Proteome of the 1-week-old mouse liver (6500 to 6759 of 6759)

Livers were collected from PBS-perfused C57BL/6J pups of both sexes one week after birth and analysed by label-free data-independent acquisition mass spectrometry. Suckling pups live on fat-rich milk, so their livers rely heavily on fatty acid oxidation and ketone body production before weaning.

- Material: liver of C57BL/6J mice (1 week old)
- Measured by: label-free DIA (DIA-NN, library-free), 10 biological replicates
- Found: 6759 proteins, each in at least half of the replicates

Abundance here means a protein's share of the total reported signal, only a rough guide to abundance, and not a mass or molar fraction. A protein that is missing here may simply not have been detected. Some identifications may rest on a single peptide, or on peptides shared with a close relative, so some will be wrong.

- Tubb4a (Tubulin beta-4A chain); 1.6 ppm
- Rb1cc1 (RB1-inducible coiled-coil protein 1); 1.6 ppm
- B3galt6 (Beta-1,3-galactosyltransferase 6); 1.6 ppm
- Pno1 (RNA-binding protein PNO1); 1.6 ppm
- Brd7 (Bromodomain-containing protein 7); 1.6 ppm
- Rnf170 (E3 ubiquitin-protein ligase RNF170); 1.6 ppm
- Lrch4 (Leucine-rich repeat and calponin homology domain-containing protein 4); 1.6 ppm
- Xpo6 (Exportin-6); 1.6 ppm
- Pglyrp2 (N-acetylmuramoyl-L-alanine amidase); 1.6 ppm
- Gna12 (Guanine nucleotide-binding protein subunit alpha-12); 1.6 ppm
- Mtx3 (Metaxin); 1.6 ppm
- Tnfaip2 (Tumor necrosis factor alpha-induced protein 2); 1.6 ppm
- Caskin2 (Caskin-2); 1.6 ppm
- Pomp (Proteasome maturation protein); 1.6 ppm
- Nme4 (Nucleoside diphosphate kinase, mitochondrial); 1.6 ppm
- Arl2bp (ADP-ribosylation factor-like protein 2-binding protein); 1.6 ppm
- Srcap (Snf2-related CREBBP activator protein); 1.6 ppm
- Fgd5 (FYVE, RhoGEF and PH domain-containing protein 5); 1.6 ppm
- Prr14l (Proline-rich 14-like); 1.6 ppm
- Cmtm7 (CKLF-like MARVEL transmembrane domain-containing protein 7); 1.6 ppm
- Atad2 (ATPase family AAA domain-containing protein 2); 1.5 ppm
- Klhl5 (Kelch-like 5); 1.5 ppm
- Gpsm1 (G-protein-signaling modulator 1); 1.5 ppm
- Zfp869 (Zinc finger protein 869); 1.5 ppm
- Slc30a10 (Calcium/manganese antiporter SLC30A10); 1.5 ppm
- Hnf1b (Hepatocyte nuclear factor 1-beta); 1.5 ppm
- Hscb (Iron-sulfur cluster co-chaperone protein HscB); 1.5 ppm
- Psd4 (PH and SEC7 domain-containing protein 4); 1.5 ppm
- Klf13 (Krueppel-like factor 13); 1.5 ppm
- Lrrc8c (Volume-regulated anion channel subunit LRRC8C); 1.5 ppm
- Kdm6a (Lysine-specific demethylase 6A); 1.5 ppm
- Irf2bpl (Probable E3 ubiquitin-protein ligase IRF2BPL); 1.5 ppm
- Aagab (Alpha- and gamma-adaptin-binding protein p34); 1.5 ppm
- Npr1 (Atrial natriuretic peptide receptor 1); 1.5 ppm
- Ppp1r9a (Protein phosphatase 1, regulatory subunit 9A); 1.5 ppm
- Itga4 (Integrin alpha-4); 1.5 ppm
- Dhx35 (RNA helicase); 1.5 ppm
- Pan2 (PAN2-PAN3 deadenylation complex catalytic subunit Pan2); 1.5 ppm
- Cep131 (Centrosomal protein of 131 kDa); 1.5 ppm
- Zfyve26 (Zinc finger FYVE domain-containing protein 26); 1.5 ppm
- Tor4a (Torsin-4A); 1.5 ppm
- Alas1 (5-aminolevulinate synthase, non-specific, mitochondrial); 1.5 ppm
- Tyw3 (tRNA wybutosine-synthesizing protein 3 homolog); 1.5 ppm
- Ube2s (Ubiquitin-conjugating enzyme E2 S); 1.5 ppm
- Mettl21A (Protein N-lysine methyltransferase METTL21A); 1.5 ppm
- Chrac1 (Chromatin accessibility complex protein 1); 1.5 ppm
- Lrrc14 (Leucine-rich repeat-containing protein 14); 1.5 ppm
- Trim32 (E3 ubiquitin-protein ligase TRIM32); 1.5 ppm
- Ncoa1 (Nuclear receptor coactivator 1); 1.5 ppm
- Polr1e (DNA-directed RNA polymerase I subunit RPA49); 1.4 ppm
- Znf629 (Zinc finger protein 629); 1.4 ppm
- Smc5 (Structural maintenance of chromosomes protein 5); 1.4 ppm
- Zdhhc21 (Palmitoyltransferase ZDHHC21); 1.4 ppm
- Dph2 (2-(3-amino-3-carboxypropyl)histidine synthase subunit 2); 1.4 ppm
- Ighv7-3 (Immunoglobulin heavy variable 7-3); 1.4 ppm
- C9orf72 (Guanine nucleotide exchange factor C9orf72 homolog); 1.4 ppm
- Plxnc1 (Plexin-C1); 1.4 ppm
- Chst14 (Carbohydrate sulfotransferase 14); 1.4 ppm
- Arhgap10 (Rho GTPase-activating protein 10); 1.4 ppm
- Znf219 (Zinc finger protein 219); 1.4 ppm
- Slc25a30 (Kidney mitochondrial carrier protein 1); 1.4 ppm
- Utp6 (U3 small nucleolar RNA-associated protein 6 homolog); 1.4 ppm
- Garem1 (GRB2-associated and regulator of MAPK protein); 1.4 ppm
- Q9D9H8 (Mitochondrial protein C2orf69 homolog); 1.4 ppm
- Anapc11 (Anaphase-promoting complex subunit 11); 1.4 ppm
- Pstk (L-seryl-tRNA(Sec) kinase); 1.4 ppm
- Ddx52 (Probable ATP-dependent RNA helicase DDX52); 1.4 ppm
- Cyb5r4 (Cytochrome b5 reductase 4); 1.4 ppm
- Zgpat (Zinc finger CCCH-type with G patch domain-containing protein); 1.4 ppm
- Ip6k1 (Inositol hexakisphosphate kinase 1); 1.4 ppm
- Gpn1 (GPN-loop GTPase 1); 1.4 ppm
- Jmjd8 (JmjC domain-containing protein 8); 1.4 ppm
- Telo2 (Telomere length regulation protein TEL2 homolog); 1.4 ppm
- Gabpb1 (GA-binding protein subunit beta-1); 1.4 ppm
- Ptprg (Receptor-type tyrosine-protein phosphatase gamma); 1.3 ppm
- Pank3 (Pantothenate kinase 3); 1.3 ppm
- Lama5 (Laminin subunit alpha-5); 1.3 ppm
- Rgs19 (Regulator of G-protein signaling 19); 1.3 ppm
- Pfkfb3 (6-phosphofructo-2-kinase/fructose-2, 6-biphosphatase 3 splice variant 2); 1.3 ppm
- Tmem164 (Transmembrane protein 164); 1.3 ppm
- P3h4 (Endoplasmic reticulum protein SC65); 1.3 ppm
- Elf2 (ETS-related transcription factor Elf-2); 1.3 ppm
- Pacc1 (Proton-activated chloride channel); 1.3 ppm
- Ppp4r3b (Serine/threonine-protein phosphatase 4 regulatory subunit 3B); 1.3 ppm
- Arhgef5 (Rho guanine nucleotide exchange factor 5); 1.3 ppm
- Gpr180 (Integral membrane protein GPR180); 1.3 ppm
- Entpd8 (Ectonucleoside triphosphate diphosphohydrolase 8); 1.3 ppm
- Prkce (Protein kinase C epsilon type); 1.3 ppm
- She (SH2 domain-containing adapter protein E); 1.3 ppm
- Adgrg1 (Adhesion G-protein coupled receptor G1); 1.3 ppm
- Ap5m1 (AP-5 complex subunit mu-1); 1.3 ppm
- Abhd13 (Protein ABHD13); 1.3 ppm
- Slc37a2 (Glucose-6-phosphate exchanger SLC37A2); 1.3 ppm
- Arhgap30 (Rho GTPase-activating protein 30); 1.3 ppm
- Dph1 (2-(3-amino-3-carboxypropyl)histidine synthase subunit 1); 1.3 ppm
- Irf5 (Interferon regulatory factor 5); 1.3 ppm
- Znf385a (Zinc finger protein 385A); 1.3 ppm
- Als2cl (ALS2 C-terminal-like protein); 1.3 ppm
- Pirb (Paired immunoglobulin-like receptor B); 1.3 ppm
- Lrsam1 (E3 ubiquitin-protein ligase LRSAM1); 1.3 ppm
- Adgra2 (Adhesion G protein-coupled receptor A2); 1.2 ppm
- Pomt2 (Protein O-mannosyl-transferase 2); 1.2 ppm
- Fbxo9 (F-box only protein 9); 1.2 ppm
- Rassf8 (Ras association domain-containing protein 8); 1.2 ppm
- Rgl2 (Ral guanine nucleotide dissociation stimulator-like 2); 1.2 ppm
- Heph (Hephaestin); 1.2 ppm
- Ndst2 (Bifunctional heparan sulfate N-deacetylase/N-sulfotransferase 2); 1.2 ppm
- Irs2 (Insulin receptor substrate 2); 1.2 ppm
- Smagp (Small cell adhesion glycoprotein); 1.2 ppm
- Dennd11 (DENN domain-containing protein 11); 1.2 ppm
- Pop4 (Ribonuclease P protein subunit p29); 1.2 ppm
- Mettl2 (tRNA N(3)-cytidine methyltransferase METTL2); 1.2 ppm
- Helz (Probable helicase with zinc finger domain); 1.2 ppm
- Wipf3 (WAS/WASL-interacting protein family member 3); 1.2 ppm
- Supt7l (STAGA complex 65 subunit gamma); 1.2 ppm
- Map3k11 (Mitogen-activated protein kinase kinase kinase 11); 1.2 ppm
- Pacs2 (Phosphofurin acidic cluster sorting protein 2); 1.2 ppm
- Tlr2 (Toll-like receptor 2); 1.2 ppm
- Dixdc1 (Dixin); 1.2 ppm
- Arfrp1 (ADP-ribosylation factor-related protein 1); 1.2 ppm
- Krr1 (KRR1 small subunit processome component homolog); 1.2 ppm
- Ift20 (Intraflagellar transport protein 20 homolog); 1.2 ppm
- Esf1 (ESF1 homolog); 1.1 ppm
- Cdc42ep2 (Cdc42 effector protein 2); 1.1 ppm
- Enpp2 (Autotaxin); 1.1 ppm
- Vma12 (Vacuolar ATPase assembly protein VMA12); 1.1 ppm
- Slc35a3 (UDP-N-acetylglucosamine transporter); 1.1 ppm
- Ccdc137 (Coiled-coil domain-containing protein 137); 1.1 ppm
- Mertk (Tyrosine-protein kinase Mer); 1.1 ppm
- Bcl2 (Apoptosis regulator Bcl-2); 1.1 ppm
- Wasf3 (Actin-binding protein WASF3); 1.1 ppm
- Trim2 (Tripartite motif-containing protein 2); 1.1 ppm
- Itfg2 (KICSTOR complex protein ITFG2); 1.1 ppm
- Slc46a1 (Proton-coupled folate transporter); 1.1 ppm
- Dhx32 (Putative pre-mRNA-splicing factor ATP-dependent RNA helicase DHX32); 1.1 ppm
- Gpalpp1 (GPALPP motifs-containing protein 1); 1.1 ppm
- Nfatc2ip (NFATC2-interacting protein); 1.1 ppm
- Asf1b (Histone chaperone ASF1B); 1.1 ppm
- Dvl2 (Segment polarity protein dishevelled homolog DVL-2); 1.1 ppm
- Dennd5a (DENN domain-containing protein 5A); 1.1 ppm
- Nkx1-2 (NK1 transcription factor-related protein 2); 1.1 ppm
- Glrx2 (Glutaredoxin-2, mitochondrial); 1.1 ppm
- Ing2 (Inhibitor of growth protein 2); 1 ppm
- Leprotl1 (Leptin receptor overlapping transcript-like 1); 1 ppm
- Gramd4 (GRAM domain-containing protein 4); 1 ppm
- Smg7 (Nonsense-mediated mRNA decay factor SMG7); 1 ppm
- St6galnac6 (Alpha-N-acetylgalactosaminide alpha-2,6-sialyltransferase 6); 1 ppm
- Phip (PH-interacting protein); 1 ppm
- Sirt7 (NAD-dependent protein deacetylase sirtuin-7); 1 ppm
- Tm2d2 (TM2 domain-containing protein 2); 0.99 ppm
- Fbxo45 (F-box/SPRY domain-containing protein 1); 0.98 ppm
- Dna2 (DNA replication ATP-dependent helicase/nuclease DNA2); 0.98 ppm
- Mtfmt (Methionyl-tRNA formyltransferase, mitochondrial); 0.98 ppm
- Filip1l (Filamin A-interacting protein 1-like); 0.98 ppm
- Nom1 (Nucleolar MIF4G domain-containing protein 1); 0.98 ppm
- Chaf1b (Chromatin assembly factor 1 subunit B); 0.97 ppm
- Gtpbp2 (GTP-binding protein 2); 0.97 ppm
- Smarcal1 (SWI/SNF-related matrix-associated actin-dependent regulator of chromatin subfamily A-like protein 1); 0.97 ppm
- Gpatch8 (G patch domain-containing protein 8); 0.96 ppm
- Ifitm1 (Interferon-induced transmembrane protein 1); 0.96 ppm
- Sema4b (Semaphorin-4B); 0.95 ppm
- Mief1 (Mitochondrial dynamics protein MID51); 0.95 ppm
- Ddx24 (ATP-dependent RNA helicase DDX24); 0.95 ppm
- Borcs6 (BLOC-1-related complex subunit 6); 0.95 ppm
- Asap2 (Arf-GAP with SH3 domain, ANK repeat and PH domain-containing protein 2); 0.95 ppm
- Ubash3b (Ubiquitin-associated and SH3 domain-containing protein B); 0.95 ppm
- Ddx51 (ATP-dependent RNA helicase DDX51); 0.95 ppm
- Riok2 (Serine/threonine-protein kinase RIO2); 0.94 ppm
- 2410002F23Rik (RIKEN cDNA 2410002F23 gene); 0.94 ppm
- Ccnl2 (Cyclin-L2); 0.93 ppm
- Cgrrf1 (Cell growth regulator with RING finger domain protein 1); 0.92 ppm
- Zmynd11 (Zinc finger MYND domain-containing protein 11); 0.91 ppm
- Zyg11b (Protein zyg-11 homolog B); 0.91 ppm
- Itpk1 (Inositol-tetrakisphosphate 1-kinase); 0.91 ppm
- Q5XFZ0 (UPF0711 protein C18orf21 homolog); 0.91 ppm
- Gemin4 (Gem (Nuclear organelle) associated protein 4); 0.9 ppm
- Cnep1r1 (Nuclear envelope phosphatase-regulatory subunit 1); 0.9 ppm
- Ankib1 (Ankyrin repeat and IBR domain-containing protein 1); 0.89 ppm
- Acd (Adrenocortical dysplasia protein); 0.89 ppm
- Nol10 (Nucleolar protein 10); 0.89 ppm
- Kdm1b (Lysine-specific histone demethylase 1B); 0.88 ppm
- Cd276 (CD276 antigen); 0.88 ppm
- Aox2 (Aldehyde oxidase 2); 0.87 ppm
- Dcaf6 (DDB1- and CUL4-associated factor 6); 0.87 ppm
- Oxld1 (Oxidoreductase-like domain-containing protein 1); 0.86 ppm
- Gna14 (Guanine nucleotide-binding protein subunit alpha-14); 0.86 ppm
- Fam50b (Protein FAM50B); 0.85 ppm
- Kansl1 (KAT8 regulatory NSL complex subunit 1); 0.84 ppm
- Map4k2 (Mitogen-activated protein kinase kinase kinase kinase 2); 0.84 ppm
- Mgrn1 (E3 ubiquitin-protein ligase MGRN1); 0.82 ppm
- Noc4l (Nucleolar complex protein 4 homolog); 0.82 ppm
- Brd8 (Bromodomain-containing protein 8); 0.79 ppm
- Reep1 (Receptor expression-enhancing protein 1); 0.79 ppm
- Pstpip1 (Proline-serine-threonine phosphatase-interacting protein 1); 0.78 ppm
- Izumo1 (Izumo sperm-egg fusion protein 1); 0.78 ppm
- Haus7 (HAUS augmin-like complex subunit 7); 0.77 ppm
- Rbmx2 (RNA-binding motif protein, X-linked 2); 0.77 ppm
- Cyb5d2 (Neuferricin); 0.76 ppm
- Hmces (Abasic site processing protein HMCES); 0.76 ppm
- Ttc5 (Tetratricopeptide repeat protein 5); 0.75 ppm
- Zfand3 (AN1-type zinc finger protein 3); 0.75 ppm
- Knstrn (Small kinetochore-associated protein); 0.74 ppm
- Trim26 (Tripartite motif-containing protein 26); 0.74 ppm
- Or14c40 (Olfactory receptor Olfr293); 0.74 ppm
- Q8R3Y5 (Uncharacterized protein C19orf47 homolog); 0.72 ppm
- Znf281 (Zinc finger protein 281); 0.72 ppm
- Fam111a (Serine protease FAM111A); 0.71 ppm
- Msln (Mesothelin); 0.7 ppm
- Tti1 (TELO2-interacting protein 1 homolog); 0.69 ppm
- Med11 (Mediator of RNA polymerase II transcription subunit 11); 0.69 ppm
- Dpcd (Protein DPCD); 0.69 ppm
- Scarf1 (Scavenger receptor class F member 1); 0.69 ppm
- Tas2r123 (Taste receptor type 2 member 123); 0.69 ppm
- Slc25a33 (Solute carrier family 25 member 33); 0.68 ppm
- Fam104a (Family with sequence similarity 104, member A); 0.66 ppm
- Lysmd3 (LysM and putative peptidoglycan-binding domain-containing protein 3); 0.65 ppm
- Krit1 (Krev interaction trapped protein 1); 0.65 ppm
- Bri3 (Membrane protein BRI3); 0.64 ppm
- Gm8011 (Predicted gene 8011); 0.64 ppm
- Actr5 (Actin-related protein 5); 0.63 ppm
- Dennd1b (DENN domain-containing protein 1B); 0.62 ppm
- Ly6g2 (Lymphocyte antigen 6 complex, locus G2); 0.6 ppm
- Cmip (C-Maf-inducing protein); 0.6 ppm
- Ttyh3 (Protein tweety homolog 3); 0.6 ppm
- Mgmt (Methylated-DNA--protein-cysteine methyltransferase); 0.6 ppm
- Rit1 (GTP-binding protein Rit1); 0.6 ppm
- Bach1 (Transcription regulator protein BACH1); 0.59 ppm
- Cox4i2 (Cytochrome c oxidase subunit 4 isoform 2, mitochondrial); 0.59 ppm
- Incenp (Inner centromere protein); 0.59 ppm
- Nsmce3 (Non-structural maintenance of chromosomes element 3 homolog); 0.56 ppm
- Mllt10 (Protein AF-10); 0.56 ppm
- Tlk2 (Serine/threonine-protein kinase tousled-like 2); 0.55 ppm
- Fbxo43 (F-box only protein 43); 0.52 ppm
- Thap12 (52 kDa repressor of the inhibitor of the protein kinase); 0.52 ppm
- Polr3a (DNA-directed RNA polymerase subunit); 0.49 ppm
- Lyst (Lysosomal-trafficking regulator); 0.49 ppm
- Srfbp1 (Serum response factor-binding protein 1); 0.48 ppm
- Ttc9b (Tetratricopeptide repeat protein 9B); 0.48 ppm
- Gtpbp6 (Putative GTP-binding protein 6); 0.47 ppm
- Pign (GPI ethanolamine phosphate transferase 1); 0.47 ppm
- Lyrm9 (LYR motif-containing protein 9); 0.47 ppm
- Phldb3 (Pleckstrin homology-like domain, family B, member 3); 0.47 ppm
- Ep400 (E1A-binding protein p400); 0.45 ppm
- Nsrp1 (Nuclear speckle splicing regulatory protein 1); 0.44 ppm
- Ccdc158 (Coiled-coil domain-containing protein 158); 0.44 ppm
- Rassf4 (Ras association domain-containing protein 4); 0.43 ppm
- Gtpbp10 (GTP-binding protein 10); 0.41 ppm
- Tmem242 (Transmembrane protein 242); 0.41 ppm
- Vangl1 (Vang-like protein 1); 0.4 ppm
- Pclaf (PCNA-associated factor); 0.39 ppm
- Hdac8 (Histone deacetylase 8); 0.39 ppm
- Jarid2 (Protein Jumonji); 0.36 ppm
- Fbxl8 (F-box/LRR-repeat protein 8); 0.32 ppm
- Rapgef5 (Rap guanine nucleotide exchange factor 5); 0.26 ppm
- Tmem131 (Transmembrane protein 131); 0.25 ppm
- Zkscan16 (Zinc finger with KRAB and SCAN domains 16); 0.24 ppm
- Nopchap1 (NOP protein chaperone 1); 0.23 ppm
- Igkv10-95 (Immunoglobulin kappa variable 10-95); 0.22 ppm
- Taf8 (Transcription initiation factor TFIID subunit 8); 0.2 ppm
- Ube2e2 (Ubiquitin-conjugating enzyme E2 E2); 0.17 ppm